# Bos taurus M6PRBP1 Perilipin

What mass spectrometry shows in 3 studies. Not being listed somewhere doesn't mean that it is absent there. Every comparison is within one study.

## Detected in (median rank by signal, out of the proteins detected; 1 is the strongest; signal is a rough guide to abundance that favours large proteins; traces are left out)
• testis — rank 280 of 4400 (1 study)
• milk somatic cells — rank 200 of 1500 (1 study)
• anterior pituitary — rank 2300 of 3800 (1 study)